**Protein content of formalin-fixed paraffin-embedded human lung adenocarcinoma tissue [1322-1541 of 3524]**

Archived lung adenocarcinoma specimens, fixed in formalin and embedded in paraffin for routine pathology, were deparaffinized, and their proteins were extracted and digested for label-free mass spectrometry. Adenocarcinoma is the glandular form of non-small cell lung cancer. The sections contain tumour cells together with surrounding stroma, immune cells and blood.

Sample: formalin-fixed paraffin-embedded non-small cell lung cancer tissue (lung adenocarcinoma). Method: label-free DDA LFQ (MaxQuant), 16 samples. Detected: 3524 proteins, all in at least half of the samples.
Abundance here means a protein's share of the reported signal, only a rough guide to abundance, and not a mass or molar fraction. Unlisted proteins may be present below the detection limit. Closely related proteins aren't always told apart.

1322. VWF, von Willebrand factor; 75 ppm
1323. ATP5MG, ATP synthase F(0) complex subunit g, mitochondrial; 75 ppm
1324. OPA1, Dynamin-like GTPase OPA1, mitochondrial; 75 ppm
1325. SNX5, Sorting nexin-5; 75 ppm
1326. TPPP3, Tubulin polymerization-promoting protein family member 3; 75 ppm
1327. NIPSNAP2, Protein NipSnap homolog 2; 75 ppm
1328. DDX46, Probable ATP-dependent RNA helicase DDX46; 75 ppm
1329. UQCRB, Cytochrome b-c1 complex subunit 7; 75 ppm
1330. HSD17B11, Estradiol 17-beta-dehydrogenase 11; 75 ppm
1331. CAMP, Cathelicidin antimicrobial peptide; 74 ppm
1332. ARPC1B, Actin-related protein 2/3 complex subunit 1B; 74 ppm
1333. EML2, Echinoderm microtubule-associated protein-like 2; 74 ppm
1334. HSDL2, Hydroxysteroid dehydrogenase-like protein 2; 74 ppm
1335. TOM1, Target of Myb1 membrane trafficking protein; 74 ppm
1336. ACAT2, Acetyl-CoA acetyltransferase, cytosolic; 74 ppm
1337. NES, Nestin; 74 ppm
1338. PSMD4, 26S proteasome non-ATPase regulatory subunit 4; 73 ppm
1339. PRKACA, cAMP-dependent protein kinase catalytic subunit alpha; 73 ppm
1340. TMX1, Thioredoxin-related transmembrane protein 1; 73 ppm
1341. NOMO1/NOMO3/NOMO2, BOS complex subunit NOMO1; 73 ppm
1342. UBE2I, SUMO-conjugating enzyme UBC9; 73 ppm
1343. GSTM3, Glutathione S-transferase Mu 3; 73 ppm
1344. GNG12, Guanine nucleotide-binding protein G(I)/G(S)/G(O) subunit gamma-12; 73 ppm
1345. IFITM3, Interferon-induced transmembrane protein 3; 73 ppm
1346. NDUFS3, NADH dehydrogenase [ubiquinone] iron-sulfur protein 3, mitochondrial; 73 ppm
1347. CBR3, Carbonyl reductase [NADPH] 3; 73 ppm
1348. SNAP23, Synaptosomal-associated protein 23; 72 ppm
1349. DNM1L, Dynamin-1-like protein; 72 ppm
1350. EIF3G, Eukaryotic translation initiation factor 3 subunit G; 72 ppm
1351. NIT2, Omega-amidase NIT2; 72 ppm
1352. C1QC, Complement C1q subcomponent subunit C; 72 ppm
1353. UBQLN1, Ubiquilin-1; 71 ppm
1354. SRPRB, Signal recognition particle receptor subunit beta; 71 ppm
1355. TOP2B, DNA topoisomerase 2-beta; 71 ppm
1356. ELOB, Elongin-B; 71 ppm
1357. UBR4, E3 ubiquitin-protein ligase UBR4; 71 ppm
1358. NDUFS2, NADH dehydrogenase [ubiquinone] iron-sulfur protein 2, mitochondrial; 71 ppm
1359. AGPS, Alkyldihydroxyacetonephosphate synthase, peroxisomal; 71 ppm
1360. NDUFA9, NADH dehydrogenase [ubiquinone] 1 alpha subcomplex subunit 9, mitochondrial; 71 ppm
1361. LRBA, Lipopolysaccharide-responsive and beige-like anchor protein; 71 ppm
1362. CLINT1, Clathrin interactor 1; 71 ppm
1363. SCPEP1, Retinoid-inducible serine carboxypeptidase; 71 ppm
1364. GCA, Grancalcin; 70 ppm
1365. SNRPA1, U2 small nuclear ribonucleoprotein A'; 70 ppm
1366. MYDGF, Myeloid-derived growth factor; 70 ppm
1367. TUBB3, Tubulin beta-3 chain; 70 ppm
1368. TOMM70, Mitochondrial import receptor subunit TOM70; 70 ppm
1369. ERLIN2, Erlin-2; 70 ppm
1370. UFM1, Ubiquitin-fold modifier 1; 70 ppm
1371. G3BP2, Ras GTPase-activating protein-binding protein 2; 70 ppm
1372. HAGH, Hydroxyacylglutathione hydrolase, mitochondrial; 70 ppm
1373. IGLV6-57, Immunoglobulin lambda variable 6-57; 70 ppm
1374. CPS1, Carbamoyl-phosphate synthase [ammonia], mitochondrial; 70 ppm
1375. IGHV3-7, Immunoglobulin heavy variable 3-7; 70 ppm
1376. PDGFRB, Platelet-derived growth factor receptor beta; 70 ppm
1377. TUBB2B, Tubulin beta-2B chain; 70 ppm
1378. BTF3L4, Transcription factor BTF3 homolog 4; 69 ppm
1379. DDX21, Nucleolar RNA helicase 2; 69 ppm
1380. PGM5, Phosphoglucomutase-like protein 5; 69 ppm
1381. NCLN, BOS complex subunit NCLN; 69 ppm
1382. EIF1, Eukaryotic translation initiation factor 1; 69 ppm
1383. SULT1A4/SULT1A3, Sulfotransferase 1A4; 69 ppm
1384. IGLV1-47, Immunoglobulin lambda variable 1-47; 69 ppm
1385. GMPPA, Mannose-1-phosphate guanylyltransferase regulatory subunit alpha; 69 ppm
1386. AP3B1, AP-3 complex subunit beta-1; 69 ppm
1387. EIF3M, Eukaryotic translation initiation factor 3 subunit M; 69 ppm
1388. STXBP2, Syntaxin-binding protein 2; 69 ppm
1389. BAX, Apoptosis regulator BAX; 69 ppm
1390. FDPS, Farnesyl pyrophosphate synthase; 69 ppm
1391. PECAM1, Platelet endothelial cell adhesion molecule; 69 ppm
1392. MGST1, Microsomal glutathione S-transferase 1; 69 ppm
1393. AP1G1, AP-1 complex subunit gamma-1; 69 ppm
1394. MAP2K1, Dual specificity mitogen-activated protein kinase kinase 1; 68 ppm
1395. SCIN, Scinderin; 68 ppm
1396. DYNC1LI2, Cytoplasmic dynein 1 light intermediate chain 2; 68 ppm
1397. CSDE1, Cold shock domain-containing protein E1; 68 ppm
1398. SNRPB/SNRPN, Small nuclear ribonucleoprotein-associated proteins B and B'; 68 ppm
1399. OSTF1, Osteoclast-stimulating factor 1; 68 ppm
1400. AGL, Glycogen debranching enzyme; 68 ppm
1401. ABCF1, ATP-binding cassette sub-family F member 1; 68 ppm
1402. UCHL3, Ubiquitin carboxyl-terminal hydrolase isozyme L3; 68 ppm
1403. PHGDH, D-3-phosphoglycerate dehydrogenase; 68 ppm
1404. ESYT2, Extended synaptotagmin-2; 68 ppm
1405. EIF4G2, Eukaryotic translation initiation factor 4 gamma 2; 68 ppm
1406. THY1, Thy-1 membrane glycoprotein; 68 ppm
1407. CCDC47, PAT complex subunit CCDC47; 68 ppm
1408. C1S, Complement C1s subcomponent; 68 ppm
1409. ITPR3, Inositol 1,4,5-trisphosphate-gated calcium channel ITPR3; 68 ppm
1410. IGLV3-10, Immunoglobulin lambda variable 3-10; 67 ppm
1411. PTMS, Parathymosin; 67 ppm
1412. DKC1, H/ACA ribonucleoprotein complex subunit DKC1; 67 ppm
1413. HIBCH, 3-hydroxyisobutyryl-CoA hydrolase, mitochondrial; 67 ppm
1414. GNAS, Guanine nucleotide-binding protein G(s) subunit alpha isoforms short; 67 ppm
1415. SOD3, Extracellular superoxide dismutase [Cu-Zn]; 67 ppm
1416. SRPRA, Signal recognition particle receptor subunit alpha; 67 ppm
1417. TMED4, Transmembrane emp24 domain-containing protein 4; 67 ppm
1418. SORD, Sorbitol dehydrogenase; 67 ppm
1419. GCLC, Glutamate--cysteine ligase catalytic subunit; 67 ppm
1420. EIF3H, Eukaryotic translation initiation factor 3 subunit H; 66 ppm
1421. PURA, Transcriptional activator protein Pur-alpha; 66 ppm
1422. OXSR1, Serine/threonine-protein kinase OSR1; 66 ppm
1423. GOPC, Golgi-associated PDZ and coiled-coil motif-containing protein; 66 ppm
1424. MACROH2A2, Core histone macro-H2A.2; 66 ppm
1425. CAVIN3, Caveolae-associated protein 3; 66 ppm
1426. HMGN2, Non-histone chromosomal protein HMG-17; 66 ppm
1427. LPCAT1, Lysophosphatidylcholine acyltransferase 1; 66 ppm
1428. CNP, 2',3'-cyclic-nucleotide 3'-phosphodiesterase; 66 ppm
1429. MUC5AC, Mucin-5AC; 66 ppm
1430. PITRM1, Presequence protease, mitochondrial; 65 ppm
1431. ATP6V1H, V-type proton ATPase subunit H; 65 ppm
1432. SACM1L, Phosphatidylinositol-3-phosphatase SAC1; 65 ppm
1433. SNRPF, Small nuclear ribonucleoprotein F; 65 ppm
1434. C11orf54, Ester hydrolase C11orf54; 65 ppm
1435. DIABLO, Diablo IAP-binding mitochondrial protein; 65 ppm
1436. PSMB7, Proteasome subunit beta type-7; 65 ppm
1437. SAE1, SUMO-activating enzyme subunit 1; 65 ppm
1438. SNRPE, Small nuclear ribonucleoprotein E; 65 ppm
1439. AKR1C3, Aldo-keto reductase family 1 member C3; 65 ppm
1440. SRP54, Signal recognition particle subunit SRP54; 65 ppm
1441. USP7, Ubiquitin carboxyl-terminal hydrolase 7; 65 ppm
1442. GUSB, Beta-glucuronidase; 65 ppm
1443. RAB8A, Ras-related protein Rab-8A; 64 ppm
1444. LTBP2, Latent-transforming growth factor beta-binding protein 2; 64 ppm
1445. ACSL3, Fatty acid CoA ligase Acsl3; 64 ppm
1446. PPP1CA, Serine/threonine-protein phosphatase PP1-alpha catalytic subunit; 64 ppm
1447. ARF5, ADP-ribosylation factor 5; 64 ppm
1448. SART3, Spliceosome associated factor 3, U4/U6 recycling protein; 64 ppm
1449. ANP32E, Acidic leucine-rich nuclear phosphoprotein 32 family member E; 64 ppm
1450. SURF4, Surfeit locus protein 4; 64 ppm
1451. DNAJC8, DnaJ homolog subfamily C member 8; 64 ppm
1452. MYO1G, Unconventional myosin-Ig; 64 ppm
1453. SMARCC2, SWI/SNF complex subunit SMARCC2; 64 ppm
1454. BTF3, Transcription factor BTF3; 64 ppm
1455. XPNPEP1, Xaa-Pro aminopeptidase 1; 63 ppm
1456. GALM, Galactose mutarotase; 63 ppm
1457. VPS52, Vacuolar protein sorting-associated protein 52 homolog; 63 ppm
1458. PDIA5, Protein disulfide-isomerase A5; 63 ppm
1459. NMT1, Glycylpeptide N-tetradecanoyltransferase 1; 63 ppm
1460. NUDT5, ADP-sugar pyrophosphatase; 63 ppm
1461. PSMD9, 26S proteasome non-ATPase regulatory subunit 9; 63 ppm
1462. RALA, Ras-related protein Ral-A; 63 ppm
1463. ABCA3, Phospholipid-transporting ATPase ABCA3; 63 ppm
1464. FUCA1, Tissue alpha-L-fucosidase; 62 ppm
1465. PRMT1, Protein arginine N-methyltransferase 1; 62 ppm
1466. GIMAP4, GTPase IMAP family member 4; 62 ppm
1467. CASP1, Caspase-1; 62 ppm
1468. LYPLA1, Acyl-protein thioesterase 1; 62 ppm
1469. COLGALT1, Procollagen galactosyltransferase 1; 62 ppm
1470. CD9, CD9 antigen; 62 ppm
1471. PDAP1, 28 kDa heat- and acid-stable phosphoprotein; 62 ppm
1472. SARG, Specifically androgen-regulated gene protein; 62 ppm
1473. DCPS, m7GpppX diphosphatase; 62 ppm
1474. ADSL, Adenylosuccinate lyase; 62 ppm
1475. PRRC1, Protein PRRC1; 62 ppm
1476. SBDS, Ribosome maturation protein SBDS; 62 ppm
1477. RHOG, Rho-related GTP-binding protein RhoG; 62 ppm
1478. GLIPR2, Golgi-associated plant pathogenesis-related protein 1; 62 ppm
1479. RCC2, Protein RCC2; 62 ppm
1480. OAS3, 2'-5'-oligoadenylate synthase 3; 62 ppm
1481. NCKAP1, Nck-associated protein 1; 62 ppm
1482. SH3GL1, Endophilin-A2; 61 ppm
1483. PLOD1, Procollagen-lysine,2-oxoglutarate 5-dioxygenase 1; 61 ppm
1484. HNMT, Histamine N-methyltransferase; 61 ppm
1485. CRABP2, Cellular retinoic acid-binding protein 2; 61 ppm
1486. FBLN5, Fibulin-5; 61 ppm
1487. IGHV3-74/IGHV3-66/IGHV3-53, Immunoglobulin heavy variable 3-74; 61 ppm
1488. DDX19B, ATP-dependent RNA helicase DDX19B; 61 ppm
1489. ACBD3, Golgi resident protein GCP60; 61 ppm
1490. TRIOBP, TRIO and F-actin-binding protein; 60 ppm
1491. SMCHD1, Structural maintenance of chromosomes flexible hinge domain-containing protein 1; 60 ppm
1492. CLIC2, Chloride intracellular channel protein 2; 60 ppm
1493. TSTD1, Thiosulfate:glutathione sulfurtransferase; 60 ppm
1494. YTHDF3, YTH domain-containing family protein 3; 60 ppm
1495. CKMT1A, Creatine kinase U-type, mitochondrial; 60 ppm
1496. GOLGB1, Golgin subfamily B member 1; 60 ppm
1497. ZNF207, BUB3-interacting and GLEBS motif-containing protein ZNF207; 60 ppm
1498. GLB1, Beta-galactosidase; 60 ppm
1499. GYG1, Glycogenin-1; 59 ppm
1500. PAPSS2, Bifunctional 3'-phosphoadenosine 5'-phosphosulfate synthase 2; 59 ppm
1501. ACADSB, Short/branched chain specific acyl-CoA dehydrogenase, mitochondrial; 59 ppm
1502. APOC1, Apolipoprotein C-I; 59 ppm
1503. ABRACL, Costars family protein ABRACL; 59 ppm
1504. AIF1, Allograft inflammatory factor 1; 59 ppm
1505. FKBP10, Peptidyl-prolyl cis-trans isomerase FKBP10; 59 ppm
1506. GLS, Glutaminase kidney isoform, mitochondrial; 59 ppm
1507. CSRP2, Cysteine and glycine-rich protein 2; 59 ppm
1508. CRK, Adapter molecule crk; 59 ppm
1509. GPD1L, Glycerol-3-phosphate dehydrogenase 1-like protein; 59 ppm
1510. JPT1, Jupiter microtubule associated homolog 1; 59 ppm
1511. TMED7, Transmembrane emp24 domain-containing protein 7; 58 ppm
1512. SCRN1, Secernin-1; 58 ppm
1513. PTPA, Serine/threonine-protein phosphatase 2A activator; 58 ppm
1514. SSRP1, FACT complex subunit SSRP1; 58 ppm
1515. DYNLRB1, Dynein light chain roadblock-type 1; 58 ppm
1516. SAFB, Scaffold attachment factor B1; 58 ppm
1517. RCN3, Reticulocalbin-3; 58 ppm
1518. UBXN1, UBX domain-containing protein 1; 58 ppm
1519. ABCD3, ATP-binding cassette sub-family D member 3; 58 ppm
1520. MAPK3, Mitogen-activated protein kinase 3; 58 ppm
1521. FAM3C, Protein FAM3C; 58 ppm
1522. STX12, Syntaxin-12; 58 ppm
1523. EIF4E, Eukaryotic translation initiation factor 4E; 58 ppm
1524. CDC5L, Cell division cycle 5-like protein; 58 ppm
1525. PSMD8, 26S proteasome non-ATPase regulatory subunit 8; 58 ppm
1526. KLC1, Kinesin light chain 1; 58 ppm
1527. RER1, Protein RER1; 57 ppm
1528. NPLOC4, Nuclear protein localization protein 4 homolog; 57 ppm
1529. SRSF9, Serine/arginine-rich splicing factor 9; 57 ppm
1530. SUCLA2, Succinate--CoA ligase [ADP-forming] subunit beta, mitochondrial; 57 ppm
1531. RAB5B, Ras-related protein Rab-5B; 57 ppm
1532. TTLL12, Tubulin--tyrosine ligase-like protein 12; 57 ppm
1533. MTPN, Myotrophin; 57 ppm
1534. AGRN, Agrin; 57 ppm
1535. PFKM, ATP-dependent 6-phosphofructokinase, muscle type; 57 ppm
1536. ACIN1, Apoptotic chromatin condensation inducer in the nucleus; 57 ppm
1537. PABPN1, Polyadenylate-binding protein 2; 57 ppm
1538. PON2, Serum paraoxonase/arylesterase 2; 57 ppm
1539. ALOX5, Polyunsaturated fatty acid 5-lipoxygenase; 57 ppm
1540. DYNLL2, Dynein light chain 2, cytoplasmic; 57 ppm
1541. STT3B, Dolichyl-diphosphooligosaccharide--protein glycosyltransferase subunit STT3B; 56 ppm